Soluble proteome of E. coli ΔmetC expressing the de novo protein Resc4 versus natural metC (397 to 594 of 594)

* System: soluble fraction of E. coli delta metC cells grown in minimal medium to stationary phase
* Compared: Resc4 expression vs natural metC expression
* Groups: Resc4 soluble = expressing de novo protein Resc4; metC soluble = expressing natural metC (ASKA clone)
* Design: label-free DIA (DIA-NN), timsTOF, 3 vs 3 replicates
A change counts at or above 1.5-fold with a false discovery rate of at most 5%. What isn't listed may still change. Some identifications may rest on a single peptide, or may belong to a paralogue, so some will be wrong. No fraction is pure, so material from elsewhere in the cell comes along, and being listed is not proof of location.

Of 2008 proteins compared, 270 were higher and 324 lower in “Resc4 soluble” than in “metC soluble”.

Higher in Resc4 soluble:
* uvrB, UvrABC system protein B [1.7×, 3/3 agree, q=0.002]
* sseA, 3-mercaptopyruvate sulfurtransferase [1.7×, 3/3 agree, q=0.005]
* ptrA, Protease 3 [1.7×, 3/3 agree, q=0.004]
* hisJ, Histidine-binding periplasmic protein [1.7×, 3/3 agree, q=0.01]
* murG, UDP-N-acetylglucosamine--N-acetylmuramyl-(pentapeptide) pyrophosphoryl-undecaprenol N-acetylglucosamine transferase [1.7×, 3/3 agree, q=0.005]
* nudL, Uncharacterized Nudix hydrolase NudL [1.7×, 3/3 agree, q=0.02]
* yciK, Uncharacterized oxidoreductase YciK [1.7×, 3/3 agree, q=0.002]
* yqcA, Flavodoxin YqcA [1.7×, 3/3 agree, q=0.007]
* yjdC, HTH-type transcriptional regulator YjdC [1.7×, 3/3 agree, q=0.001]
* rssA, NTE family protein RssA [1.7×, 3/3 agree, q=0.006]
* ydhR, Putative monooxygenase YdhR [1.7×, 3/3 agree, q=0.004]
* sodC, Superoxide dismutase [Cu-Zn] [1.7×, 3/3 agree, q=0.03]
* hisB, Histidine biosynthesis bifunctional protein HisB [1.7×, 3/3 agree, q=0.009]
* fimC, Chaperone protein FimC [1.7×, 3/3 agree, q=0.04]
* alsB, D-allose-binding periplasmic protein [1.7×, 3/3 agree, q=0.007]
* yqhD, NADPH-dependent aldehyde reductase YqhD [1.7×, 3/3 agree, q=0.008]
* uspD, Universal stress protein D [1.7×, 3/3 agree, q=0.01]
* nagA, N-acetylglucosamine-6-phosphate deacetylase [1.7×, 3/3 agree, q=0.006]
* guaD, Guanine deaminase [1.7×, 3/3 agree, q=0.007]
* nrdR, Transcriptional repressor NrdR [1.7×, 3/3 agree, q=0.006]
* rsgA, Small ribosomal subunit biogenesis GTPase RsgA [1.7×, 3/3 agree, q=0.003]
* ihfA, Integration host factor subunit alpha [1.7×, 3/3 agree, q=0.04]
* yniA, Probable ketoamine kinase YniA [1.7×, 3/3 agree, q=0.009]
* hisH, Imidazole glycerol phosphate synthase subunit HisH [1.6×, 3/3 agree, q=0.004]
* racR, DNA-binding transcriptional repressor RacR [1.6×, 3/3 agree, q=0.03]
* nudC, NAD-capped RNA hydrolase NudC [1.6×, 3/3 agree, q=0.03]
* nanY, 2,7-anhydro-N-acetylneuraminate hydratase [1.6×, 3/3 agree, q=0.02]
* obgE, GTPase ObgE/CgtA [1.6×, 3/3 agree, q=0.007]
* pdxI, Pyridoxine 4-dehydrogenase [1.6×, 3/3 agree, q=0.003]
* tsaE, tRNA threonylcarbamoyladenosine biosynthesis protein TsaE [1.6×, 3/3 agree, q=0.01]
* fucI, L-fucose isomerase [1.6×, 3/3 agree, q=0.009]
* hpf, Ribosome hibernation promoting factor [1.6×, 3/3 agree, q=0.04]
* yegU, Uncharacterized protein YegU [1.6×, 3/3 agree, q=0.01]
* gudD, Glucarate dehydratase [1.6×, 3/3 agree, q=0.01]
* poxB, Pyruvate dehydrogenase [ubiquinone] [1.6×, 3/3 agree, q=0.03]
* cdd, Cytidine deaminase [1.6×, 3/3 agree, q=0.005]
* yceI, Protein YceI [1.6×, 3/3 agree, q=0.01]
* ppsA, Phosphoenolpyruvate synthase [1.6×, 3/3 agree, q=0.03]
* lpxB, Lipid-A-disaccharide synthase [1.6×, 3/3 agree, q=0.008]
* mdh, Malate dehydrogenase [1.6×, 3/3 agree, q=0.001]
* mnmA, tRNA-specific 2-thiouridylase MnmA [1.6×, 3/3 agree, q=0.003]
* lsrF, 3-hydroxy-5-phosphonooxypentane-2,4-dione thiolase [1.6×, 3/3 agree, q=0.01]
* gstA, Glutathione S-transferase GstA [1.6×, 3/3 agree, q=0.002]
* ackA, Acetate kinase [1.6×, 3/3 agree, q=0.04]
* mazF, Endoribonuclease toxin MazF [1.6×, 3/3 agree, q=0.04]
* fbaB, Fructose-bisphosphate aldolase class 1 [1.6×, 3/3 agree, q=0.03]
* torR, TorCAD operon transcriptional regulatory protein TorR [1.6×, 3/3 agree, q=0.04]
* yciT, Uncharacterized HTH-type transcriptional regulator YciT [1.6×, 3/3 agree, q=0.01]
* ygeA, Broad specificity amino-acid racemase YgeA [1.6×, 3/3 agree, q=0.002]
* ynhG, Probable L,D-transpeptidase YnhG [1.6×, 3/3 agree, q=0.02]
* yjbQ, UPF0047 protein YjbQ [1.6×, 3/3 agree, q=0.008]
* srkA, Stress response kinase A [1.6×, 3/3 agree, q=0.009]
* fldA, Flavodoxin 1 [1.6×, 3/3 agree, q=0.003]
* yfhM, Alpha-2-macroglobulin [1.6×, 3/3 agree, q=0.02]
* deoC, Deoxyribose-phosphate aldolase [1.6×, 3/3 agree, q=0.001]
* aroD, 3-dehydroquinate dehydratase [1.6×, 3/3 agree, q=0.004]
* mlaC, Intermembrane phospholipid transport system binding protein MlaC [1.5×, 3/3 agree, q=0.009]
* xseB, Exodeoxyribonuclease 7 small subunit [1.5×, 3/3 agree, q=0.03]
* yhhA, Uncharacterized protein YhhA [1.5×, 3/3 agree, q=0.02]
* yceH, UPF0502 protein YceH [1.5×, 3/3 agree, q=0.001]
* nadE, NH(3)-dependent NAD(+) synthetase [1.5×, 3/3 agree, q=0.002]
* tam, Trans-aconitate 2-methyltransferase [1.5×, 3/3 agree, q=0.02]
* ycjG, L-Ala-D/L-Glu epimerase [1.5×, 3/3 agree, q=0.009]
* deoA, Thymidine phosphorylase [1.5×, 3/3 agree, q=0.004]
* lpdA, Dihydrolipoyl dehydrogenase [1.5×, 3/3 agree, q=0.003]
* aroB, 3-dehydroquinate synthase [1.5×, 3/3 agree, q=0.004]
* uspA, Universal stress protein A [1.5×, 3/3 agree, q=0.01]
* yciE, Protein YciE [1.5×, 3/3 agree, q=0.01]
* thiB, Thiamine-binding periplasmic protein [1.5×, 3/3 agree, q=0.02]
* accA, Acetyl-coenzyme A carboxylase carboxyl transferase subunit alpha [1.5×, 3/3 agree, q=0.04]
* cpxR, Transcriptional regulatory protein CpxR [1.5×, 3/3 agree, q=0.004]
* artJ, ABC transporter arginine-binding protein 1 [1.5×, 3/3 agree, q=0.04]
* ydjG, NADH-specific methylglyoxal reductase [1.5×, 3/3 agree, q=0.04]
* tktB, Transketolase 2 [1.5×, 3/3 agree, q=0.02]
* degP, Periplasmic serine endoprotease DegP [1.5×, 3/3 agree, q=0.04]
* ubiX, Flavin prenyltransferase UbiX [1.5×, 3/3 agree, q=0.01]
* ftsE, Cell division ATP-binding protein FtsE [1.5×, 3/3 agree, q=0.03]
* yfcH, Epimerase family protein YfcH [1.5×, 3/3 agree, q=0.005]
* pheS, Phenylalanine--tRNA ligase alpha subunit [1.5×, 3/3 agree, q=0.01]
* erfK, Probable L,D-transpeptidase ErfK/SrfK [1.5×, 3/3 agree, q=0.01]
* ompR, DNA-binding dual transcriptional regulator OmpR [1.5×, 3/3 agree, q=0.003]

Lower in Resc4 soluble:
* aroG, Phospho-2-dehydro-3-deoxyheptonate aldolase, Phe-sensitive [1.9×, 3/3 agree, q=0.001]
* purE, N5-carboxyaminoimidazole ribonucleotide mutase [1.9×, 3/3 agree, q=0.0009]
* ubiG, Ubiquinone biosynthesis O-methyltransferase [1.9×, 3/3 agree, q=0.002]
* queE, 7-carboxy-7-deazaguanine synthase [1.9×, 3/3 agree, q=0.009]
* ydhQ, Protein YdhQ [1.9×, 3/3 agree, q=0.004]
* folP, Dihydropteroate synthase [1.9×, 3/3 agree, q=0.002]
* hexR, HTH-type transcriptional regulator HexR [1.8×, 3/3 agree, q=0.004]
* fhuC, Iron(3+)-hydroxamate import ATP-binding protein FhuC [1.8×, 3/3 agree, q=0.04]
* rpmF, Large ribosomal subunit protein bL32 [1.8×, 3/3 agree, q=0.02]
* argF, Ornithine carbamoyltransferase subunit F [1.8×, 3/3 agree, q=0.03]
* ydbK, Probable pyruvate-flavodoxin oxidoreductase [1.8×, 3/3 agree, q=0.05]
* sseB, Protein SseB [1.8×, 3/3 agree, q=0.003]
* modF, ABC transporter ATP-binding protein ModF [1.8×, 3/3 agree, q=0.001]
* rsmJ, Ribosomal RNA small subunit methyltransferase J [1.8×, 3/3 agree, q=0.02]
* wecB, UDP-N-acetylglucosamine 2-epimerase [1.8×, 3/3 agree, q=0.007]
* sppA, Protease 4 [1.8×, 3/3 agree, q=0.007]
* upp, Uracil phosphoribosyltransferase [1.8×, 3/3 agree, q=0.002]
* livF, High-affinity branched-chain amino acid transport ATP-binding protein LivF [1.8×, 3/3 agree, q=0.002]
* tcyN, L-cystine transport system ATP-binding protein TcyN [1.7×, 3/3 agree, q=0.03]
* glsA1, Glutaminase 1 [1.7×, 3/3 agree, q=0.04]
* wecC, UDP-N-acetyl-D-mannosamine dehydrogenase [1.7×, 3/3 agree, q=0.007]
* truC, tRNA pseudouridine synthase C [1.7×, 2/2 agree, q=0.02]
* ilvH, Acetolactate synthase isozyme 3 small subunit [1.7×, 3/3 agree, q=0.003]
* mdoB, Phosphoglycerol transferase I [1.7×, 3/3 agree, q=0.01]
* ispU, Ditrans,polycis-undecaprenyl-diphosphate synthase ((2E,6E)-farnesyl-diphosphate specific) [1.7×, 3/3 agree, q=0.02]
* mscK, Mechanosensitive channel MscK [1.7×, 2/2 agree, q=0.04]
* trpGD, Bifunctional protein TrpGD [1.7×, 3/3 agree, q=0.02]
* kch, Voltage-gated potassium channel Kch [1.7×, 3/3 agree, q=0.01]
* crl, Sigma factor-binding protein Crl [1.7×, 3/3 agree, q=0.03]
* ubiJ, Ubiquinone biosynthesis accessory factor UbiJ [1.7×, 3/3 agree, q=0.03]
* ompA, Outer membrane protein A [1.7×, 3/3 agree, q=0.009]
* bamD, Outer membrane protein assembly factor BamD [1.7×, 3/3 agree, q=0.005]
* rlmH, Ribosomal RNA large subunit methyltransferase H [1.7×, 3/3 agree, q=0.01]
* rimM, Ribosome maturation factor RimM [1.7×, 3/3 agree, q=0.004]
* gloA, Lactoylglutathione lyase [1.7×, 3/3 agree, q=0.004]
* rdgB, dITP/XTP pyrophosphatase [1.7×, 3/3 agree, q=0.008]
* fruK, 1-phosphofructokinase [1.7×, 3/3 agree, q=0.01]
* thrB, Homoserine kinase [1.7×, 3/3 agree, q=0.005]
* purH, Bifunctional purine biosynthesis protein PurH [1.7×, 3/3 agree, q=0.001]
* ygaV, HTH-type transcriptional regulator YgaV [1.7×, 3/3 agree, q=0.04]
* ndk, Nucleoside diphosphate kinase [1.7×, 3/3 agree, q=0.009]
* efeO, Iron uptake system component EfeO [1.7×, 3/3 agree, q=0.03]
* kduI, 4-deoxy-L-threo-5-hexosulose-uronate ketol-isomerase [1.7×, 3/3 agree, q=0.04]
* corC, Magnesium and cobalt efflux protein CorC [1.7×, 3/3 agree, q=0.002]
* speA, Biosynthetic arginine decarboxylase [1.7×, 3/3 agree, q=0.01]
* hipB, Antitoxin HipB [1.7×, 3/3 agree, q=0.02]
* thrC, Threonine synthase [1.7×, 3/3 agree, q=0.003]
* cysN, Sulfate adenylyltransferase subunit 1 [1.7×, 3/3 agree, q=0.02]
* rihC, Non-specific ribonucleoside hydrolase RihC [1.6×, 3/3 agree, q=0.04]
* htpX, Protease HtpX [1.6×, 3/3 agree, q=0.005]
* mdoH, Glucans biosynthesis glucosyltransferase H [1.6×, 3/3 agree, q=0.004]
* mdaB, NADPH:quinone oxidoreductase MdaB [1.6×, 3/3 agree, q=0.007]
* hsdM, Type I restriction enzyme EcoKI methylase subunit [1.6×, 3/3 agree, q=0.003]
* yajC, Sec translocon accessory complex subunit YajC [1.6×, 3/3 agree, q=0.01]
* lpoA, Penicillin-binding protein activator LpoA [1.6×, 3/3 agree, q=0.04]
* purD, Phosphoribosylamine--glycine ligase [1.6×, 3/3 agree, q=0.001]
* cyoA, Cytochrome bo(3) ubiquinol oxidase subunit 2 [1.6×, 3/3 agree, q=0.007]
* grxA, Glutaredoxin 1 [1.6×, 3/3 agree, q=0.02]
* ybjI, 5-amino-6-(5-phospho-D-ribitylamino)uracil phosphatase YbjI [1.6×, 3/3 agree, q=0.02]
* ppnP, Pyrimidine/purine nucleoside phosphorylase [1.6×, 3/3 agree, q=0.004]
* rpsB, Small ribosomal subunit protein uS2 [1.6×, 3/3 agree, q=0.004]
* gsk, Guanosine-inosine kinase [1.6×, 3/3 agree, q=0.006]
* mrr, Type IV methyl-directed restriction enzyme EcoKMrr [1.6×, 3/3 agree, q=0.02]
* intF, Prophage integrase IntF [1.6×, 3/3 agree, q=0.05]
* leuC, 3-isopropylmalate dehydratase large subunit [1.6×, 3/3 agree, q=0.005]
* trpE, Anthranilate synthase component 1 [1.6×, 3/3 agree, q=0.02]
* yedF, Putative sulfur carrier protein YedF [1.6×, 3/3 agree, q=0.01]
* epd, D-erythrose-4-phosphate dehydrogenase [1.6×, 3/3 agree, q=0.007]
* tyrB, Aromatic-amino-acid aminotransferase [1.6×, 3/3 agree, q=0.002]
* yfcD, Uncharacterized Nudix hydrolase YfcD [1.6×, 3/3 agree, q=0.006]
* mutH, DNA mismatch repair protein MutH [1.6×, 3/3 agree, q=0.04]
* trmA, tRNA/tmRNA (uracil-C(5))-methyltransferase [1.6×, 3/3 agree, q=0.002]
* lpoB, Penicillin-binding protein activator LpoB [1.6×, 3/3 agree, q=0.04]
* hmp, Flavohemoprotein [1.6×, 3/3 agree, q=0.009]
* tolR, Tol-Pal system protein TolR [1.6×, 3/3 agree, q=0.01]
* aspA, Aspartate ammonia-lyase [1.6×, 3/3 agree, q=0.04]
* apaH, Bis(5'-nucleosyl)-tetraphosphatase [symmetrical] [1.6×, 3/3 agree, q=0.01]
* hsdS, Type I restriction enzyme EcoKI specificity subunit [1.6×, 3/3 agree, q=0.004]
* acrB, Multidrug efflux pump subunit AcrB [1.6×, 3/3 agree, q=0.01]
* hflK, Modulator of FtsH protease HflK [1.6×, 3/3 agree, q=0.01]
* slyB, Outer membrane lipoprotein SlyB [1.6×, 3/3 agree, q=0.02]
* plsB, Glycerol-3-phosphate acyltransferase [1.6×, 3/3 agree, q=0.009]
* tpiA, Triosephosphate isomerase [1.6×, 3/3 agree, q=0.001]
* trmB, tRNA (guanine-N(7)-)-methyltransferase [1.6×, 3/3 agree, q=0.005]
* atpE, ATP synthase subunit c [1.6×, 2/2 agree, q=0.04]
* ybhA, Pyridoxal phosphate phosphatase YbhA [1.6×, 3/3 agree, q=0.008]
* amiB, N-acetylmuramoyl-L-alanine amidase AmiB [1.6×, 3/3 agree, q=0.05]
* secY, Protein translocase subunit SecY [1.6×, 3/3 agree, q=0.02]
* yibL, Uncharacterized protein YibL [1.6×, 3/3 agree, q=0.03]
* yrdA, Protein YrdA [1.6×, 3/3 agree, q=0.003]
* sspB, Stringent starvation protein B [1.6×, 3/3 agree, q=0.02]
* dapB, 4-hydroxy-tetrahydrodipicolinate reductase [1.6×, 3/3 agree, q=0.02]
* ispH, 4-hydroxy-3-methylbut-2-enyl diphosphate reductase [1.6×, 3/3 agree, q=0.02]
* yjdJ, Uncharacterized protein YjdJ [1.6×, 3/3 agree, q=0.01]
* clsA, Cardiolipin synthase A [1.6×, 3/3 agree, q=0.01]
* znuA, High-affinity zinc uptake system protein ZnuA [1.5×, 3/3 agree, q=0.04]
* argI, Ornithine carbamoyltransferase subunit I [1.5×, 3/3 agree, q=0.04]
* yaaA, DNA-binding and peroxide stress resistance protein YaaA [1.5×, 3/3 agree, q=0.004]
* rpmA, Large ribosomal subunit protein bL27 [1.5×, 3/3 agree, q=0.006]
* rplN, Large ribosomal subunit protein uL14 [1.5×, 3/3 agree, q=0.004]
* aat, Leucyl/phenylalanyl-tRNA--protein transferase [1.5×, 3/3 agree, q=0.02]
* rpmI, Large ribosomal subunit protein bL35 [1.5×, 3/3 agree, q=0.002]
* cspC, Cold shock-like protein CspC [1.5×, 3/3 agree, q=0.008]
* iadA, Isoaspartyl dipeptidase [1.5×, 3/3 agree, q=0.03]
* mutY, Adenine DNA glycosylase [1.5×, 3/3 agree, q=0.03]
* ampC, Beta-lactamase [1.5×, 3/3 agree, q=0.02]
* aas, Bifunctional protein Aas [1.5×, 3/3 agree, q=0.02]
* leuD, 3-isopropylmalate dehydratase small subunit [1.5×, 3/3 agree, q=0.02]
* nadB, L-aspartate oxidase [1.5×, 3/3 agree, q=0.009]
* rpmB, Large ribosomal subunit protein bL28 [1.5×, 3/3 agree, q=0.003]
* maeA, NAD-dependent malic enzyme [1.5×, 3/3 agree, q=0.004]
* cnu, OriC-binding nucleoid-associated protein [1.5×, 3/3 agree, q=0.01]
* dppC, Dipeptide transport system permease protein DppC [1.5×, 3/3 agree, q=0.02]
* yhbW, Luciferase-like monooxygenase [1.5×, 3/3 agree, q=0.04]
* rpmH, Large ribosomal subunit protein bL34 [1.5×, 3/3 agree, q=0.04]
* parE, DNA topoisomerase 4 subunit B [1.5×, 3/3 agree, q=0.01]
* nuoB, NADH-quinone oxidoreductase subunit B [1.5×, 3/3 agree, q=0.02]